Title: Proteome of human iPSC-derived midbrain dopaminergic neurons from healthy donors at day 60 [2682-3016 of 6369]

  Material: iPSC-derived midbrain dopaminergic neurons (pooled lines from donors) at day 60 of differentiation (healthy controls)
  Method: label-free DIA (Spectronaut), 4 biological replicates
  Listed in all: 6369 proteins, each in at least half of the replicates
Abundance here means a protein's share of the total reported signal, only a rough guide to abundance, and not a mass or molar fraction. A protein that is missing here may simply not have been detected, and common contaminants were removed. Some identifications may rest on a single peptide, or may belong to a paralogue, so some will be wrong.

rank	symbol	description	amount (ppm)
2682	PREB	Guanine nucleotide-exchange factor SEC12	49
2683	MARK1	Serine/threonine-protein kinase MARK1	49
2684	CYB561	Transmembrane ascorbate-dependent reductase CYB561	49
2685	PDCD4	Programmed cell death protein 4	49
2686	WLS	Protein wntless homolog	49
2687	NOVA2	RNA-binding protein Nova-2	49
2688	RHOT1	Mitochondrial Rho GTPase 1	49
2689	DDI2	Protein DDI1 homolog 2	49
2690	COMMD2	COMM domain-containing protein 2	49
2691	EI24	Etoposide-induced protein 2.4 homolog	49
2692	RANBP2	E3 SUMO-protein ligase RanBP2	49
2693	SYNJ1	Synaptojanin-1	49
2694	AVL9	Late secretory pathway protein AVL9 homolog	49
2695	NAA50	N-alpha-acetyltransferase 50	49
2696	DDX19A	ATP-dependent RNA helicase DDX19A	49
2697	CRELD1	Protein disulfide isomerase CRELD1	48
2698	PDLIM1	PDZ and LIM domain protein 1	48
2699	GGPS1	Geranylgeranyl pyrophosphate synthase	48
2700	AARSD1	Alanyl-tRNA editing protein Aarsd1	48
2701	VASP	Vasodilator-stimulated phosphoprotein	48
2702	SMOC2	SPARC-related modular calcium-binding protein 2	48
2703	STRN3	Striatin-3	48
2704	UBE4A	Ubiquitin conjugation factor E4 A	48
2705	BCKDHA	2-oxoisovalerate dehydrogenase subunit alpha, mitochondrial	48
2706	GRM7	Metabotropic glutamate receptor 7	48
2707	FAH	Fumarylacetoacetase	48
2708	SPATS2	Spermatogenesis-associated serine-rich protein 2	48
2709	B4GALT1	Beta-1,4-galactosyltransferase 1	48
2710	MACROH2A1	Core histone macro-H2A.1	48
2711	GP2	Pancreatic secretory granule membrane major glycoprotein GP2	48
2712	EXOC3	Exocyst complex component 3	48
2713	MRPL19	Large ribosomal subunit protein bL19m	48
2714	MRPS17	Small ribosomal subunit protein uS17m	48
2715	SAR1B	Small COPII coat GTPase SAR1B	48
2716	PPIH	Peptidyl-prolyl cis-trans isomerase H	48
2717	PIGS	GPI-anchor transamidase component PIGS	48
2718	CIAO2B	Cytosolic iron-sulfur assembly component 2B	48
2719	MRPL18	Large ribosomal subunit protein uL18m	48
2720	HEATR5B	HEAT repeat-containing protein 5B	48
2721	ACADSB	Short/branched chain specific acyl-CoA dehydrogenase, mitochondrial	48
2722	MDP1	Magnesium-dependent phosphatase 1	48
2723	SLC30A7	Zinc transporter 7	48
2724	DNAJB6	DnaJ homolog subfamily B member 6	48
2725	ZFPL1	Zinc finger protein-like 1	48
2726	LMAN2L	VIP36-like protein	48
2727	TRIR	Telomerase RNA component interacting RNase	48
2728	PLPPR4	Phospholipid phosphatase-related protein type 4	48
2729	SMPD1	Sphingomyelin phosphodiesterase	48
2730	CNPY4	Protein canopy homolog 4	48
2731	KDSR	3-ketodihydrosphingosine reductase	48
2732	CCDC50	Coiled-coil domain-containing protein 50	48
2733	PPOX	Protoporphyrinogen oxidase	48
2734	FNTA	Protein farnesyltransferase/geranylgeranyltransferase type-1 subunit alpha	47
2735	EMC2	ER membrane protein complex subunit 2	47
2736	TPP2	Tripeptidyl-peptidase 2	47
2737	IGSF1	Immunoglobulin superfamily member 1	47
2738	PRPSAP1	Phosphoribosyl pyrophosphate synthase-associated protein 1	47
2739	ADA	Adenosine deaminase	47
2740	SUPT5H	Transcription elongation factor SPT5	47
2741	GOLGB1	Golgin subfamily B member 1	47
2742	PLIN2	Perilipin-2	47
2743	FOXC1	Forkhead box protein C1	47
2744	BAG6	Large proline-rich protein BAG6	47
2745	NAPRT	Nicotinate phosphoribosyltransferase	47
2746	FN3KRP	Ketosamine-3-kinase	47
2747	GALNT1	Polypeptide N-acetylgalactosaminyltransferase 1	47
2748	NRP1	Neuropilin-1	47
2749	RAD50	DNA repair protein RAD50	47
2750	SYNM	Synemin	47
2751	ARHGEF2	Rho guanine nucleotide exchange factor 2	47
2752	PAM16	Mitochondrial import inner membrane translocase subunit TIM16	47
2753	CTHRC1	Collagen triple helix repeat-containing protein 1	47
2754	SORCS2	VPS10 domain-containing receptor SorCS2	47
2755	RFTN1	Raftlin	47
2756	MAGOH	Protein mago nashi homolog	47
2757	VMP1	Vacuole membrane protein 1	47
2758	TMEM214	Transmembrane protein 214	47
2759	TRAPPC2L	Trafficking protein particle complex subunit 2-like protein	47
2760	XXYLT1	Xyloside xylosyltransferase 1	47
2761	SON	Protein SON	47
2762	SLC16A1	Monocarboxylate transporter 1	47
2763	FLAD1	FAD synthase	47
2764	SCYL2	SCY1-like protein 2	47
2765	NAT14	Probable N-acetyltransferase 14	47
2766	MINDY3	Ubiquitin carboxyl-terminal hydrolase MINDY-3	47
2767	SYVN1	E3 ubiquitin-protein ligase synoviolin	47
2768	ZFYVE21	Zinc finger FYVE domain-containing protein 21	47
2769	MRAS	Ras-related protein M-Ras	47
2770	ARG2	Arginase-2, mitochondrial	47
2771	MAGOHB	Protein mago nashi homolog 2	47
2772	GNA13	Guanine nucleotide-binding protein subunit alpha-13	47
2773	TNPO3	Transportin-3	47
2774	MAP4K4	Mitogen-activated protein kinase kinase kinase kinase 4	47
2775	MPP2	MAGUK p55 subfamily member 2	47
2776	HSPG2	Basement membrane-specific heparan sulfate proteoglycan core protein	47
2777	RPL35	Large ribosomal subunit protein uL29	46
2778	ARPIN	Arpin	46
2779	MRPL37	Large ribosomal subunit protein mL37	46
2780	MARCHF5	E3 ubiquitin-protein ligase MARCHF5	46
2781	CDH13	Cadherin-13	46
2782	SPAG7	Sperm-associated antigen 7	46
2783	NAA10	N-alpha-acetyltransferase 10	46
2784	ANO10	Anoctamin-10	46
2785	ABAT	4-aminobutyrate aminotransferase, mitochondrial	46
2786	SNW1	SNW domain-containing protein 1	46
2787	ABR	Active breakpoint cluster region-related protein	46
2788	DNAJC13	DnaJ homolog subfamily C member 13	46
2789	JAM3	Junctional adhesion molecule C	46
2790	YAP1	Transcriptional coactivator YAP1	46
2791	COA6	Cytochrome c oxidase assembly factor 6 homolog	46
2792	TOMM20	Mitochondrial import receptor subunit TOM20 homolog	46
2793	SLC35B2	Adenosine 3'-phospho 5'-phosphosulfate transporter 1	46
2794	FAM120A	Constitutive coactivator of PPAR-gamma-like protein 1	46
2795	NCK2	Cytoplasmic protein NCK2	46
2796	MAGT1	Dolichyl-diphosphooligosaccharide--protein glycosyltransferase subunit MAGT1	46
2797	SEC24A	Protein transport protein Sec24A	46
2798	ADI1	Acireductone dioxygenase	46
2799	TCEA1	Transcription elongation factor A protein 1	46
2800	TPRG1L	Tumor protein p63-regulated gene 1-like protein	46
2801	RAI14	Ankycorbin	46
2802	GRK2	Beta-adrenergic receptor kinase 1	46
2803	PTRH2	Peptidyl-tRNA hydrolase 2, mitochondrial	46
2804	PTPN23	Tyrosine-protein phosphatase non-receptor type 23	46
2805	MRPL1	Large ribosomal subunit protein uL1m	46
2806	DDX23	Probable ATP-dependent RNA helicase DDX23	46
2807	CIAO1	Probable cytosolic iron-sulfur protein assembly protein CIAO1	46
2808	NFIB	Nuclear factor 1 B-type	46
2809	CRYZL1	Quinone oxidoreductase-like protein 1	46
2810	MRPL58	Large ribosomal subunit protein mL62	46
2811	SYT13	Synaptotagmin-13	46
2812	SPPL2A	Signal peptide peptidase-like 2A	45
2813	ATRIP	ATR-interacting protein	45
2814	TCEAL3	Transcription elongation factor A protein-like 3	45
2815	CHURC1	Protein Churchill	45
2816	FKBP5	Peptidyl-prolyl cis-trans isomerase FKBP5	45
2817	CETN2	Centrin-2	45
2818	CTNNBL1	Beta-catenin-like protein 1	45
2819	NDUFB7	NADH dehydrogenase [ubiquinone] 1 beta subcomplex subunit 7	45
2820	SH3KBP1	SH3 domain-containing kinase-binding protein 1	45
2821	MRPS7	Small ribosomal subunit protein uS7m	45
2822	ACADS	Short-chain specific acyl-CoA dehydrogenase, mitochondrial	45
2823	NAV1	Neuron navigator 1	45
2824	FXR1	RNA-binding protein FXR1	45
2825	GABRA3	Gamma-aminobutyric acid receptor subunit alpha-3	45
2826	UBE2A	Ubiquitin-conjugating enzyme E2 A	45
2827	PPP3CC	Serine/threonine-protein phosphatase 2B catalytic subunit gamma isoform	45
2828	SMARCE1	SWI/SNF-related matrix-associated actin-dependent regulator of chromatin subfamily E member 1	45
2829	LTBP1	Latent-transforming growth factor beta-binding protein 1	45
2830	SLC16A3	Monocarboxylate transporter 4	45
2831	PARP1	Poly [ADP-ribose] polymerase 1	45
2832	CPD	Carboxypeptidase D	45
2833	RETREG3	Reticulophagy regulator 3	45
2834	TBL1XR1	F-box-like/WD repeat-containing protein TBL1XR1	45
2835	PURB	Transcriptional regulator protein Pur-beta	45
2836	STX8	Syntaxin-8	45
2837	POGLUT2	Protein O-glucosyltransferase 2	45
2838	IPO8	Importin-8	45
2839	PNPT1	Polyribonucleotide nucleotidyltransferase 1, mitochondrial	45
2840	CUL1	Cullin-1	45
2841	OCIAD2	OCIA domain-containing protein 2	45
2842	GNB1L	Guanine nucleotide-binding protein subunit beta-like protein 1	45
2843	RDH13	Retinol dehydrogenase 13	45
2844	PTGES2	Prostaglandin E synthase 2	45
2845	USP19	Ubiquitin carboxyl-terminal hydrolase 19	45
2846	KIAA0513	Uncharacterized protein KIAA0513	44
2847	NIT1	Deaminated glutathione amidase	44
2848	EIF4EBP1	Eukaryotic translation initiation factor 4E-binding protein 1	44
2849	VPS33B	Vacuolar protein sorting-associated protein 33B	44
2850	TIAL1	Nucleolysin TIAR	44
2851	FAM98A	Protein FAM98A	44
2852	TRAPPC6B	Trafficking protein particle complex subunit 6B	44
2853	OTUD6B	Deubiquitinase OTUD6B	44
2854	MRPL9	Large ribosomal subunit protein bL9m	44
2855	ZPR1	Zinc finger protein ZPR1	44
2856	NAT8	N-acetyltransferase 8	44
2857	SRRM1	Serine/arginine repetitive matrix protein 1	44
2858	AFAP1	Actin filament-associated protein 1	44
2859	DHRS1	Dehydrogenase/reductase SDR family member 1	44
2860	DGUOK	Deoxyguanosine kinase, mitochondrial	44
2861	PPP2R5C	Serine/threonine-protein phosphatase 2A 56 kDa regulatory subunit gamma isoform	44
2862	HIKESHI	Protein Hikeshi	44
2863	YBX3	Y-box-binding protein 3	44
2864	NOL3	Nucleolar protein 3	44
2865	TFCP2	Alpha-globin transcription factor CP2	44
2866	PTPRA	Receptor-type tyrosine-protein phosphatase alpha	44
2867	TMEM126A	Transmembrane protein 126A	44
2868	RNPS1	RNA-binding protein with serine-rich domain 1	44
2869	POMC	Pro-opiomelanocortin	44
2870	MRPL22	Large ribosomal subunit protein uL22m	44
2871	PPP1R11	E3 ubiquitin-protein ligase PPP1R11	44
2872	SMC3	Structural maintenance of chromosomes protein 3	44
2873	WDR18	WD repeat-containing protein 18	44
2874	AGO2	Protein argonaute-2	44
2875	LRRC4B	Leucine-rich repeat-containing protein 4B	44
2876	CSTF1	Cleavage stimulation factor subunit 1	44
2877	PIP5K1C	Phosphatidylinositol 4-phosphate 5-kinase type-1 gamma	44
2878	TAMM41	Phosphatidate cytidylyltransferase, mitochondrial	44
2879	ZCCHC3	Zinc finger CCHC domain-containing protein 3	43
2880	PRR36	Proline-rich protein 36	43
2881	DCPS	m7GpppX diphosphatase	43
2882	UBE2O	(E3-independent) E2 ubiquitin-conjugating enzyme	43
2883	GSTZ1	Maleylacetoacetate isomerase	43
2884	GET4	Golgi to ER traffic protein 4 homolog	43
2885	SYT6	Synaptotagmin-6	43
2886	BBS1	BBSome complex member BBS1	43
2887	MRPL3	Large ribosomal subunit protein uL3m	43
2888	ROR1	Inactive tyrosine-protein kinase transmembrane receptor ROR1	43
2889	KIAA1217	Sickle tail protein homolog	43
2890	GOLM2	Protein GOLM2	43
2891	ABCD3	ATP-binding cassette sub-family D member 3	43
2892	GCHFR	GTP cyclohydrolase 1 feedback regulatory protein	43
2893	NRXN2	Neurexin-2	43
2894	RMDN3	Regulator of microtubule dynamics protein 3	43
2895	IGBP1	Immunoglobulin-binding protein 1	43
2896	YLPM1	YLP motif-containing protein 1	43
2897	WDR64	WD repeat-containing protein 64	43
2898	DPP8	Dipeptidyl peptidase 8	43
2899	NUP107	Nuclear pore complex protein Nup107	43
2900	SLC25A10	Mitochondrial dicarboxylate carrier	43
2901	NRAS	GTPase NRas	43
2902	CCDC124	Coiled-coil domain-containing protein 124	43
2903	ISLR	Immunoglobulin superfamily containing leucine-rich repeat protein	43
2904	NUP88	Nuclear pore complex protein Nup88	43
2905	CD36	Platelet glycoprotein 4	43
2906	PDE10A	cAMP and cAMP-inhibited cGMP 3',5'-cyclic phosphodiesterase 10A	43
2907	EXOC4	Exocyst complex component 4	43
2908	TSPAN6	Tetraspanin-6	43
2909	HDGFL2	Hepatoma-derived growth factor-related protein 2	43
2910	HOMER3	Homer protein homolog 3	43
2911	IFITM2	Interferon-induced transmembrane protein 2	43
2912	CLIP1	CAP-Gly domain-containing linker protein 1	43
2913	MINPP1	Multiple inositol polyphosphate phosphatase 1	43
2914	ABRAXAS2	BRISC complex subunit Abraxas 2	43
2915	RELCH	RAB11-binding protein RELCH	43
2916	ERLIN1	Erlin-1	43
2917	SEC63	Translocation protein SEC63 homolog	43
2918	TMTC3	Protein O-mannosyl-transferase TMTC3	43
2919	STK33	Serine/threonine-protein kinase 33	43
2920	PENK	Proenkephalin-A	43
2921	EIF4G3	Eukaryotic translation initiation factor 4 gamma 3	43
2922	MRPS16	Small ribosomal subunit protein bS16m	43
2923	TIMM22	Mitochondrial import inner membrane translocase subunit Tim22	42
2924	MCCC2	Methylcrotonoyl-CoA carboxylase beta chain, mitochondrial	42
2925	DLG2	Disks large homolog 2	42
2926	ALG9	Alpha-1,2-mannosyltransferase ALG9	42
2927	CASP8	Caspase-8	42
2928	LMF2	Lipase maturation factor 2	42
2929	PFAS	Phosphoribosylformylglycinamidine synthase	42
2930	OS9	Protein OS-9	42
2931	NDUFB8	NADH dehydrogenase [ubiquinone] 1 beta subcomplex subunit 8, mitochondrial	42
2932	RPL39/RPL39P5	Large ribosomal subunit protein eL39	42
2933	GRAMD1A	Protein Aster-A	42
2934	SQLE	Squalene monooxygenase	42
2935	BLOC1S1	Biogenesis of lysosome-related organelles complex 1 subunit 1	42
2936	UBE2R2	Ubiquitin-conjugating enzyme E2 R2	42
2937	WBP11	WW domain-binding protein 11	42
2938	VPS36	Vacuolar protein-sorting-associated protein 36	42
2939	AP3B1	AP-3 complex subunit beta-1	42
2940	UBQLN4	Ubiquilin-4	42
2941	FAF1	FAS-associated factor 1	42
2942	IPO4	Importin-4	42
2943	GMPR2	GMP reductase 2	42
2944	CMIP	C-Maf-inducing protein	42
2945	RAB22A	Ras-related protein Rab-22A	42
2946	STAT6	Signal transducer and activator of transcription 6	42
2947	RBFOX2	RNA binding protein fox-1 homolog 2	42
2948	AHCYL1	S-adenosylhomocysteine hydrolase-like protein 1	42
2949	NECTIN1	Nectin-1	42
2950	RBM4	RNA-binding protein 4	42
2951	DNAJC19	Mitochondrial import inner membrane translocase subunit TIM14	42
2952	PML	Protein PML	42
2953	BSDC1	BSD domain-containing protein 1	42
2954	SRC	Proto-oncogene tyrosine-protein kinase Src	42
2955	NUDT14	Uridine diphosphate glucose pyrophosphatase NUDT14	42
2956	AIDA	Axin interactor, dorsalization-associated protein	42
2957	MTDH	Protein LYRIC	42
2958	KLC2	Kinesin light chain 2	42
2959	TPBG	Trophoblast glycoprotein	42
2960	MAVS	Mitochondrial antiviral-signaling protein	42
2961	TENM3	Teneurin-3	42
2962	RRM1	Ribonucleoside-diphosphate reductase large subunit	42
2963	OSBPL9	Oxysterol-binding protein-related protein 9	42
2964	HDDC2	5'-deoxynucleotidase HDDC2	42
2965	SEC11C	Signal peptidase complex catalytic subunit SEC11C	42
2966	JTB	Protein JTB	42
2967	PICK1	PRKCA-binding protein	42
2968	EHMT2	Histone-lysine N-methyltransferase EHMT2	42
2969	PPP6C	Serine/threonine-protein phosphatase 6 catalytic subunit	42
2970	CFI	Complement factor I	42
2971	ATXN2	Ataxin-2	42
2972	CLASP1	CLIP-associating protein 1	42
2973	PVR	Poliovirus receptor	42
2974	PDXDC1	Pyridoxal-dependent decarboxylase domain-containing protein 1	42
2975	WASHC3	WASH complex subunit 3	41
2976	ARL2BP	ADP-ribosylation factor-like protein 2-binding protein	41
2977	PRMT2	Protein arginine N-methyltransferase 2	41
2978	SLC52A2	Solute carrier family 52, riboflavin transporter, member 2	41
2979	KIF1B	Kinesin-like protein KIF1B	41
2980	TBC1D15	TBC1 domain family member 15	41
2981	ITM2A	Integral membrane protein 2A	41
2982	MTFR1L	Mitochondrial fission regulator 1-like	41
2983	HMGA2	High mobility group protein HMGI-C	41
2984	CPQ	Carboxypeptidase Q	41
2985	FDXR	NADPH:adrenodoxin oxidoreductase, mitochondrial	41
2986	ADPGK	ADP-dependent glucokinase	41
2987	ATL2	Atlastin-2	41
2988	OSGEP	tRNA N6-adenosine threonylcarbamoyltransferase	41
2989	HERC4	Probable E3 ubiquitin-protein ligase HERC4	41
2990	CDC5L	Cell division cycle 5-like protein	41
2991	TMEM245	Transmembrane protein 245	41
2992	PPM1F	Protein phosphatase 1F	41
2993	EMC3	ER membrane protein complex subunit 3	41
2994	RAMAC	RNA guanine-N7 methyltransferase activating subunit	41
2995	DOCK7	Dedicator of cytokinesis protein 7	41
2996	DMTN	Dematin	41
2997	GIGYF2	GRB10-interacting GYF protein 2	41
2998	PRUNE1	Exopolyphosphatase PRUNE1	41
2999	CTNND2	Catenin delta-2	41
3000	CCAR1	Cell division cycle and apoptosis regulator protein 1	41
3001	MRPL44	Large ribosomal subunit protein mL44	41
3002	IER3IP1	Immediate early response 3-interacting protein 1	41
3003	TMT1A	Thiol S-methyltransferase TMT1A	41
3004	VANGL2	Vang-like protein 2	41
3005	MTMR9	Myotubularin-related protein 9	41
3006	KPNA6	Importin subunit alpha-7	41
3007	ANK3	Ankyrin-3	41
3008	SPATA20	Spermatogenesis-associated protein 20	41
3009	IGLON5	IgLON family member 5	41
3010	NOVA1	RNA-binding protein Nova-1	41
3011	NTMT1	N-terminal Xaa-Pro-Lys N-methyltransferase 1	41
3012	PTPRE	Receptor-type tyrosine-protein phosphatase epsilon	41
3013	TXNDC9	Thioredoxin domain-containing protein 9	41
3014	ATP6AP2	Renin receptor	41
3015	TMEM263	Transmembrane protein 263	41
3016	ZFYVE19	Abscission/NoCut checkpoint regulator	40